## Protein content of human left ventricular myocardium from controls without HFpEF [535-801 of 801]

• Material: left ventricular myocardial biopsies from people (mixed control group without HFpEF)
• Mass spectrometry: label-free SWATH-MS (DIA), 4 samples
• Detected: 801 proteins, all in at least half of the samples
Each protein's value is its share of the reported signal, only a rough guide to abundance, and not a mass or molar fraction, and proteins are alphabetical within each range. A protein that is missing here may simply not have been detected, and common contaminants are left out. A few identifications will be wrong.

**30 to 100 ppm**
{"Symbol": "ABHD10", "Description": "Palmitoyl-protein thioesterase ABHD10, mitochondrial"}
{"Symbol": "ACSL1", "Description": "Long-chain-fatty-acid--CoA ligase 1"}
{"Symbol": "ADH5", "Description": "Alcohol dehydrogenase class-3"}
{"Symbol": "ALDH5A1", "Description": "Succinate-semialdehyde dehydrogenase, mitochondrial"}
{"Symbol": "ALDH6A1", "Description": "Methylmalonate-semialdehyde/malonate-semialdehyde dehydrogenase [acylating], mitochondrial"}
{"Symbol": "C9", "Description": "Complement component C9"}
{"Symbol": "CA1", "Description": "Carbonic anhydrase 1"}
{"Symbol": "CAP1", "Description": "Adenylyl cyclase-associated protein 1"}
{"Symbol": "CAPZA1", "Description": "F-actin-capping protein subunit alpha-1"}
{"Symbol": "CMA1", "Description": "Chymase"}
{"Symbol": "COL14A1", "Description": "Collagen alpha-1(XIV) chain"}
{"Symbol": "COL4A2", "Description": "Collagen alpha-2(IV) chain"}
{"Symbol": "COL6A1", "Description": "Collagen alpha-1(VI) chain"}
{"Symbol": "COL6A2", "Description": "Collagen alpha-2(VI) chain"}
{"Symbol": "DMD", "Description": "Dystrophin"}
{"Symbol": "EEF2", "Description": "Elongation factor 2"}
{"Symbol": "ETFDH", "Description": "Electron transfer flavoprotein-ubiquinone oxidoreductase, mitochondrial"}
{"Symbol": "FAM210A", "Description": "Protein FAM210A"}
{"Symbol": "FGB", "Description": "Fibrinogen beta chain"}
{"Symbol": "FLNA", "Description": "Filamin-A"}
{"Symbol": "GNAI2", "Description": "Guanine nucleotide-binding protein G(i) subunit alpha-2"}
{"Symbol": "GPI", "Description": "Glucose-6-phosphate isomerase"}
{"Symbol": "GSTM3", "Description": "Glutathione S-transferase Mu 3"}
{"Symbol": "GSTT1", "Description": "Glutathione S-transferase theta-1"}
{"Symbol": "HSP90AA1", "Description": "Heat shock protein HSP 90-alpha"}
{"Symbol": "IGKV2D-28", "Description": "Immunoglobulin kappa variable 2D-28"}
{"Symbol": "IGKV3-15", "Description": "Immunoglobulin kappa variable 3-15"}
{"Symbol": "ITIH1", "Description": "Inter-alpha-trypsin inhibitor heavy chain H1"}
{"Symbol": "IVD", "Description": "Isovaleryl-CoA dehydrogenase, mitochondrial"}
{"Symbol": "KPNB1", "Description": "Importin subunit beta-1"}
{"Symbol": "LAMA4", "Description": "Laminin subunit alpha-4"}
{"Symbol": "LCP1", "Description": "Plastin-2"}
{"Symbol": "LIMS1", "Description": "LIM and senescent cell antigen-like-containing domain protein 1"}
{"Symbol": "MACROD1", "Description": "ADP-ribose glycohydrolase MACROD1"}
{"Symbol": "MGST1", "Description": "Microsomal glutathione S-transferase 1"}
{"Symbol": "MPC2", "Description": "Mitochondrial pyruvate carrier 2"}
{"Symbol": "MPO", "Description": "Myeloperoxidase"}
{"Symbol": "MSN", "Description": "Moesin"}
{"Symbol": "NIBAN1", "Description": "Protein Niban 1"}
{"Symbol": "NUCB1", "Description": "Nucleobindin-1"}
{"Symbol": "PEA15", "Description": "Astrocytic phosphoprotein PEA-15"}
{"Symbol": "PFKM", "Description": "ATP-dependent 6-phosphofructokinase, muscle type"}
{"Symbol": "PGRMC1", "Description": "Membrane-associated progesterone receptor component 1"}
{"Symbol": "PLIN3", "Description": "Perilipin-3"}
{"Symbol": "PRKAR2A", "Description": "cAMP-dependent protein kinase type II-alpha regulatory subunit"}
{"Symbol": "PRKAR2B", "Description": "cAMP-dependent protein kinase type II-beta regulatory subunit"}
{"Symbol": "PRTN3", "Description": "Myeloblastin"}
{"Symbol": "PSMA4", "Description": "Proteasome subunit alpha type-4"}
{"Symbol": "PTGES3", "Description": "Prostaglandin E synthase 3"}
{"Symbol": "RPL7", "Description": "Large ribosomal subunit protein uL30"}
{"Symbol": "RPS15A", "Description": "Small ribosomal subunit protein uS8"}
{"Symbol": "RTN4", "Description": "Reticulon-4"}
{"Symbol": "SDHC", "Description": "Succinate dehydrogenase cytochrome b560 subunit, mitochondrial"}
{"Symbol": "SELENBP1", "Description": "Methanethiol oxidase"}
{"Symbol": "SET", "Description": "Protein SET"}
{"Symbol": "SLC25A11", "Description": "Mitochondrial 2-oxoglutarate/malate carrier protein"}
{"Symbol": "SMYD1", "Description": "Histone-lysine N-methyltransferase SMYD1"}
{"Symbol": "SPTBN1", "Description": "Spectrin beta chain, non-erythrocytic 1"}
{"Symbol": "STX7", "Description": "Syntaxin-7"}
{"Symbol": "THBS4", "Description": "Thrombospondin-4"}
{"Symbol": "TLN2", "Description": "Talin-2"}
{"Symbol": "TNNT1", "Description": "Troponin T, slow skeletal muscle"}
{"Symbol": "TPSAB1", "Description": "Tryptase alpha/beta-1"}
{"Symbol": "TTN", "Description": "Titin"}
{"Symbol": "UNC45B", "Description": "Protein unc-45 homolog B"}
{"Symbol": "USP14", "Description": "Ubiquitin carboxyl-terminal hydrolase 14"}
{"Symbol": "XRCC6", "Description": "X-ray repair cross-complementing protein 6"}

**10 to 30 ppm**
{"Gene name": "A2M", "Description": "Alpha-2-macroglobulin"}
{"Gene name": "ABHD14B", "Description": "Putative protein-lysine deacylase ABHD14B"}
{"Gene name": "ACO1", "Description": "Cytoplasmic aconitate hydratase"}
{"Gene name": "ACTN1", "Description": "Alpha-actinin-1"}
{"Gene name": "ACTN4", "Description": "Alpha-actinin-4"}
{"Gene name": "ACTR2", "Description": "Actin-related protein 2"}
{"Gene name": "ACTR3", "Description": "Actin-related protein 3"}
{"Gene name": "AFM", "Description": "Afamin"}
{"Gene name": "AHCY", "Description": "Adenosylhomocysteinase"}
{"Gene name": "ALAD", "Description": "Delta-aminolevulinic acid dehydratase"}
{"Gene name": "ALDH1A1", "Description": "Aldehyde dehydrogenase 1A1"}
{"Gene name": "ALDH9A1", "Description": "4-trimethylaminobutyraldehyde dehydrogenase"}
{"Gene name": "ANP32A", "Description": "Acidic leucine-rich nuclear phosphoprotein 32 family member A"}
{"Gene name": "AOC3", "Description": "Amine oxidase [copper-containing] 3"}
{"Gene name": "APMAP", "Description": "Adipocyte plasma membrane-associated protein"}
{"Gene name": "ARF1", "Description": "ADP-ribosylation factor 1"}
{"Gene name": "ARF4", "Description": "ADP-ribosylation factor 4"}
{"Gene name": "ARF6", "Description": "ADP-ribosylation factor 6"}
{"Gene name": "ARHGAP1", "Description": "Rho GTPase-activating protein 1"}
{"Gene name": "ATP2A2", "Description": "Sarcoplasmic/endoplasmic reticulum calcium ATPase 2"}
{"Gene name": "AZU1", "Description": "Azurocidin"}
{"Gene name": "BAG3", "Description": "BAG family molecular chaperone regulator 3"}
{"Gene name": "BPI", "Description": "Bactericidal permeability-increasing protein"}
{"Gene name": "C4B", "Description": "Complement C4-B"}
{"Gene name": "C4BPA", "Description": "C4b-binding protein alpha chain"}
{"Gene name": "CA3", "Description": "Carbonic anhydrase 3"}
{"Gene name": "CAMP", "Description": "Cathelicidin antimicrobial peptide"}
{"Gene name": "CAPG", "Description": "Macrophage-capping protein"}
{"Gene name": "CAPN2", "Description": "Calpain-2 catalytic subunit"}
{"Gene name": "CAPZA2", "Description": "F-actin-capping protein subunit alpha-2"}
{"Gene name": "CAT", "Description": "Catalase"}
{"Gene name": "CCT2", "Description": "T-complex protein 1 subunit beta"}
{"Gene name": "CCT4", "Description": "T-complex protein 1 subunit delta"}
{"Gene name": "CD59", "Description": "CD59 glycoprotein"}
{"Gene name": "CEACAM8", "Description": "Cell adhesion molecule CEACAM8"}
{"Gene name": "CES1", "Description": "Liver carboxylesterase 1"}
{"Gene name": "CFI", "Description": "Complement factor I"}
{"Gene name": "CHCHD4", "Description": "Mitochondrial intermembrane space import and assembly protein 40"}
{"Gene name": "CILP", "Description": "Cartilage intermediate layer protein 1"}
{"Gene name": "CLIC1", "Description": "Chloride intracellular channel protein 1"}
{"Gene name": "CLTC", "Description": "Clathrin heavy chain 1"}
{"Gene name": "COL4A1", "Description": "Collagen alpha-1(IV) chain"}
{"Gene name": "COMT", "Description": "Catechol O-methyltransferase"}
{"Gene name": "CORO1A", "Description": "Coronin-1A"}
{"Gene name": "CP", "Description": "Ceruloplasmin"}
{"Gene name": "CPA3", "Description": "Mast cell carboxypeptidase A"}
{"Gene name": "CRIP2", "Description": "Cysteine-rich protein 2"}
{"Gene name": "ECHDC1", "Description": "Ethylmalonyl-CoA decarboxylase"}
{"Gene name": "ELANE", "Description": "Neutrophil elastase"}
{"Gene name": "EMILIN1", "Description": "EMILIN-1"}
{"Gene name": "EPHX1", "Description": "Epoxide hydrolase 1"}
{"Gene name": "EPPK1", "Description": "Epiplakin"}
{"Gene name": "ESYT1", "Description": "Extended synaptotagmin-1"}
{"Gene name": "F13A1", "Description": "Coagulation factor XIII A chain"}
{"Gene name": "FGA", "Description": "Fibrinogen alpha chain"}
{"Gene name": "FGG", "Description": "Fibrinogen gamma chain"}
{"Gene name": "GCA", "Description": "Grancalcin"}
{"Gene name": "GNB1", "Description": "Guanine nucleotide-binding protein G(I)/G(S)/G(T) subunit beta-1"}
{"Gene name": "GNB2", "Description": "Guanine nucleotide-binding protein G(I)/G(S)/G(T) subunit beta-2"}
{"Gene name": "GPD1", "Description": "Glycerol-3-phosphate dehydrogenase [NAD(+)], cytoplasmic"}
{"Gene name": "GYPA", "Description": "Glycophorin-A"}
{"Gene name": "H1-4", "Description": "Histone H1.4"}
{"Gene name": "H2BC13", "Description": "Histone H2B type 1-L"}
{"Gene name": "HBG1", "Description": "Hemoglobin subunit gamma-1"}
{"Gene name": "HK1", "Description": "Hexokinase-1"}
{"Gene name": "HMGB1", "Description": "High mobility group protein B1"}
{"Gene name": "HMGB2", "Description": "High mobility group protein B2"}
{"Gene name": "HNRNPH1", "Description": "Heterogeneous nuclear ribonucleoprotein H"}
{"Gene name": "IGHG3", "Description": "Immunoglobulin heavy constant gamma 3"}
{"Gene name": "IGKV4-1", "Description": "Immunoglobulin kappa variable 4-1"}
{"Gene name": "ILK", "Description": "Scaffold protein ILK"}
{"Gene name": "ISOC1", "Description": "Isochorismatase domain-containing protein 1"}
{"Gene name": "ITGAM", "Description": "Integrin alpha-M"}
{"Gene name": "ITIH2", "Description": "Inter-alpha-trypsin inhibitor heavy chain H2"}
{"Gene name": "KRT19", "Description": "Keratin, type I cytoskeletal 19"}
{"Gene name": "KRT7", "Description": "Keratin, type II cytoskeletal 7"}
{"Gene name": "KRT87P", "Description": "Putative keratin-87 protein"}
{"Gene name": "LAMTOR1", "Description": "Ragulator complex protein LAMTOR1"}
{"Gene name": "LCN2", "Description": "Neutrophil gelatinase-associated lipocalin"}
{"Gene name": "LGALS7", "Description": "Galectin-7"}
{"Gene name": "LHPP", "Description": "Phospholysine phosphohistidine inorganic pyrophosphate phosphatase"}
{"Gene name": "LIPE", "Description": "Hormone-sensitive lipase"}
{"Gene name": "LMOD2", "Description": "Leiomodin-2"}
{"Gene name": "MAOA", "Description": "Amine oxidase [flavin-containing] A"}
{"Gene name": "MAOB", "Description": "Amine oxidase [flavin-containing] B"}
{"Gene name": "MCCC2", "Description": "Methylcrotonoyl-CoA carboxylase beta chain, mitochondrial"}
{"Gene name": "MGLL", "Description": "Monoglyceride lipase"}
{"Gene name": "MGST3", "Description": "Glutathione S-transferase 3, mitochondrial"}
{"Gene name": "MIX23", "Description": "Protein MIX23"}
{"Gene name": "MMP9", "Description": "Matrix metalloproteinase-9"}
{"Gene name": "MNDA", "Description": "Myeloid cell nuclear differentiation antigen"}
{"Gene name": "MTHFD1", "Description": "C-1-tetrahydrofolate synthase, cytoplasmic"}
{"Gene name": "MYH1", "Description": "Myosin-1"}
{"Gene name": "MYH9", "Description": "Myosin-9"}
{"Gene name": "MYL1", "Description": "Myosin light chain 1/3, skeletal muscle isoform"}
{"Gene name": "MYL6B", "Description": "Myosin light chain 6B"}
{"Gene name": "MYOM3", "Description": "Myomesin-3"}
{"Gene name": "MYOZ1", "Description": "Myozenin-1"}
{"Gene name": "OGDH", "Description": "2-oxoglutarate dehydrogenase complex component E1"}
{"Gene name": "OLFML1", "Description": "Olfactomedin-like protein 1"}
{"Gene name": "PALMD", "Description": "Palmdelphin"}
{"Gene name": "PCYOX1", "Description": "Prenylcysteine oxidase 1"}
{"Gene name": "PDIA4", "Description": "Protein disulfide-isomerase A4"}
{"Gene name": "PGD", "Description": "6-phosphogluconate dehydrogenase, decarboxylating"}
{"Gene name": "PLIN1", "Description": "Perilipin-1"}
{"Gene name": "PLS3", "Description": "Plastin-3"}
{"Gene name": "PNP", "Description": "Purine nucleoside phosphorylase"}
{"Gene name": "POSTN", "Description": "Periostin"}
{"Gene name": "PPP1CB", "Description": "Serine/threonine-protein phosphatase PP1-beta catalytic subunit"}
{"Gene name": "PRKCSH", "Description": "Glucosidase 2 subunit beta"}
{"Gene name": "PYGB", "Description": "Glycogen phosphorylase, brain form"}
{"Gene name": "RAB1B", "Description": "Ras-related protein Rab-1B"}
{"Gene name": "RAB2A", "Description": "Ras-related protein Rab-2A"}
{"Gene name": "RAB5C", "Description": "Ras-related protein Rab-5C"}
{"Gene name": "RAC2", "Description": "Ras-related C3 botulinum toxin substrate 2"}
{"Gene name": "RACK1", "Description": "Small ribosomal subunit protein RACK1"}
{"Gene name": "RBP4", "Description": "Retinol-binding protein 4"}
{"Gene name": "RPN1", "Description": "Dolichyl-diphosphooligosaccharide--protein glycosyltransferase subunit 1"}
{"Gene name": "S100A12", "Description": "Protein S100-A12"}
{"Gene name": "S100P", "Description": "Protein S100-P"}
{"Gene name": "SAR1A", "Description": "Small COPII coat GTPase SAR1A"}
{"Gene name": "SEPTIN2", "Description": "Septin-2"}
{"Gene name": "SERPINB1", "Description": "Leukocyte elastase inhibitor"}
{"Gene name": "SERPIND1", "Description": "Heparin cofactor 2"}
{"Gene name": "SERPINF1", "Description": "Pigment epithelium-derived factor"}
{"Gene name": "SERPINF2", "Description": "Alpha-2-antiplasmin"}
{"Gene name": "SERPINH1", "Description": "Serpin H1"}
{"Gene name": "SFN", "Description": "14-3-3 protein sigma"}
{"Gene name": "SH3BGRL3", "Description": "SH3 domain-binding glutamic acid-rich-like protein 3"}
{"Gene name": "SLC25A12", "Description": "Electrogenic aspartate/glutamate antiporter SLC25A12, mitochondrial"}
{"Gene name": "SLC25A5", "Description": "ADP/ATP translocase 2"}
{"Gene name": "SMTNL1", "Description": "Smoothelin-like protein 1"}
{"Gene name": "SPTA1", "Description": "Spectrin alpha chain, erythrocytic 1"}
{"Gene name": "STOM", "Description": "Stomatin"}
{"Gene name": "SUB1", "Description": "Activated RNA polymerase II transcriptional coactivator p15"}
{"Gene name": "TGFBI", "Description": "Transforming growth factor-beta-induced protein ig-h3"}
{"Gene name": "TKT", "Description": "Transketolase"}
{"Gene name": "TMSB4X", "Description": "Thymosin beta-4"}
{"Gene name": "TNNC2", "Description": "Troponin C, skeletal muscle"}
{"Gene name": "TNNI2", "Description": "Troponin I, fast skeletal muscle"}
{"Gene name": "TNNT3", "Description": "Troponin T, fast skeletal muscle"}
{"Gene name": "TNS1", "Description": "Tensin-1"}
{"Gene name": "TNXB", "Description": "Tenascin-X"}
{"Gene name": "TYMP", "Description": "Thymidine phosphorylase"}
{"Gene name": "UBA1", "Description": "Ubiquitin-like modifier-activating enzyme 1"}
{"Gene name": "UCHL1", "Description": "Ubiquitin carboxyl-terminal hydrolase isozyme L1"}
{"Gene name": "UGDH", "Description": "UDP-glucose 6-dehydrogenase"}
{"Gene name": "UGP2", "Description": "UTP--glucose-1-phosphate uridylyltransferase"}
{"Gene name": "VAMP2", "Description": "Vesicle-associated membrane protein 2"}
{"Gene name": "VWF", "Description": "von Willebrand factor"}

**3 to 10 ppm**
{"Gene": "ABHD5", "Description": "1-acylglycerol-3-phosphate O-acyltransferase ABHD5"}
{"Gene": "AKAP12", "Description": "A-kinase anchor protein 12"}
{"Gene": "AKR1C3", "Description": "Aldo-keto reductase family 1 member C3"}
{"Gene": "ALDH1L1", "Description": "Cytosolic 10-formyltetrahydrofolate dehydrogenase"}
{"Gene": "ANK1", "Description": "Ankyrin-1"}
{"Gene": "ARG1", "Description": "Arginase-1"}
{"Gene": "ARPC3", "Description": "Actin-related protein 2/3 complex subunit 3"}
{"Gene": "ATP5MC1", "Description": "ATP synthase F(0) complex subunit C1, mitochondrial"}
{"Gene": "BIN1", "Description": "Myc box-dependent-interacting protein 1"}
{"Gene": "BPGM", "Description": "Bisphosphoglycerate mutase"}
{"Gene": "BST1", "Description": "ADP-ribosyl cyclase/cyclic ADP-ribose hydrolase 2"}
{"Gene": "BST2", "Description": "Bone marrow stromal antigen 2"}
{"Gene": "CALB2", "Description": "Calretinin"}
{"Gene": "CASQ1", "Description": "Calsequestrin-1"}
{"Gene": "CD81", "Description": "CD81 antigen"}
{"Gene": "CKAP4", "Description": "Cytoskeleton-associated protein 4"}
{"Gene": "COTL1", "Description": "Coactosin-like protein"}
{"Gene": "CRABP2", "Description": "Cellular retinoic acid-binding protein 2"}
{"Gene": "DARS1", "Description": "Aspartate--tRNA ligase, cytoplasmic"}
{"Gene": "EEF1G", "Description": "Elongation factor 1-gamma"}
{"Gene": "EIF4A1", "Description": "Eukaryotic initiation factor 4A-I"}
{"Gene": "FAH", "Description": "Fumarylacetoacetase"}
{"Gene": "FBLN1", "Description": "Fibulin-1"}
{"Gene": "FERMT2", "Description": "Fermitin family homolog 2"}
{"Gene": "FSCN1", "Description": "Fascin"}
{"Gene": "GANAB", "Description": "Neutral alpha-glucosidase AB"}
{"Gene": "HNRNPA2B1", "Description": "Heterogeneous nuclear ribonucleoproteins A2/B1"}
{"Gene": "IVL", "Description": "Involucrin"}
{"Gene": "LRPPRC", "Description": "Leucine-rich PPR motif-containing protein, mitochondrial"}
{"Gene": "LTA4H", "Description": "Leukotriene A-4 hydrolase"}
{"Gene": "NDUFS6", "Description": "NADH dehydrogenase [ubiquinone] iron-sulfur protein 6, mitochondrial"}
{"Gene": "NEXN", "Description": "Nexilin"}
{"Gene": "NPEPPS", "Description": "Puromycin-sensitive aminopeptidase"}
{"Gene": "PCCA", "Description": "Propionyl-CoA carboxylase alpha chain, mitochondrial"}
{"Gene": "PDP1", "Description": "[Pyruvate dehydrogenase [acetyl-transferring]]-phosphatase 1, mitochondrial"}
{"Gene": "PDXK", "Description": "Pyridoxal kinase"}
{"Gene": "PHGDH", "Description": "D-3-phosphoglycerate dehydrogenase"}
{"Gene": "PKP1", "Description": "Plakophilin-1"}
{"Gene": "POF1B", "Description": "Protein POF1B"}
{"Gene": "PYGL", "Description": "Glycogen phosphorylase, liver form"}
{"Gene": "RPN2", "Description": "Dolichyl-diphosphooligosaccharide--protein glycosyltransferase subunit 2"}
{"Gene": "S100A16", "Description": "Protein S100-A16"}
{"Gene": "S100B", "Description": "Protein S100-B"}
{"Gene": "SEPTIN11", "Description": "Septin-11"}
{"Gene": "SPTB", "Description": "Spectrin beta chain, erythrocytic"}
{"Gene": "TST", "Description": "Thiosulfate sulfurtransferase"}
{"Gene": "VAMP3", "Description": "Vesicle-associated membrane protein 3"}
{"Gene": "WARS1", "Description": "Tryptophan--tRNA ligase, cytoplasmic"}

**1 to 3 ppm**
{"Gene name": "AKR1C2", "Protein name": "Aldo-keto reductase family 1 member C2"}
{"Gene name": "SNCG", "Protein name": "Gamma-synuclein"}